Title: Arabidopsis thaliana At3g02420, AT3g02420/F16B3_5 [AT3G02420]

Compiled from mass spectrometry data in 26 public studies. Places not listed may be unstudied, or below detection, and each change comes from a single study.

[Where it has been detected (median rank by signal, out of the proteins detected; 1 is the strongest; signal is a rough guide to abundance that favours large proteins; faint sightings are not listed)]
seed: #1800 of 7800 (1 study)
root: #1700 of 7100 (4 studies, 1100 to 1800)
cultured cells: #1800 of 4700 (2 studies, 1400 to 2300)
mature pollen: #1800 of 3700 (1 study)
cell suspension culture: #2200 of 4800 (1 study)
shoot: #2600 of 6100 (2 studies, 2500 to 2700)
seedling: #2100 of 4100 (8 studies, middle half 1900 to 2800)
leaf epidermis: #2500 of 3700 (1 study)
whole plant: #2800 of 4600 (5 studies, 2200 to 5100)

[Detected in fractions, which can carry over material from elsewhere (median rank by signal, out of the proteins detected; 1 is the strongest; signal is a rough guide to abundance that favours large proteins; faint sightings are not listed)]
root, plasma membrane: #870 of 4800 (1 study)
seed, monosomes: #1100 of 6300 (1 study)
seed, polysomes: #1200 of 5300 (1 study)

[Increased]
seeds of Arabidopsis thaliana accession Cvi-0 vs seeds of Arabidopsis thaliana accession Col-0; Cvi-0 vs Col-0, imbibed seeds, monosomal fraction: 1.7x (n=3)

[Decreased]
Arabidopsis thaliana Col-0 plants; carbon starvation vs control with carbon: 13x (n=4)
Arabidopsis thaliana plants; carbon starvation vs control with carbon, in atg8 nine-gene mutant: 1.6x (n=4)

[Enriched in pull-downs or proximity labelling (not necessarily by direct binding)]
anti-FLAG pull-downs from roots of Arabidopsis thaliana fei1fei2 seedlings; FLAG-tagged wild-type HSP70-1 pull-down vs untagged control: 5.9x (n=6)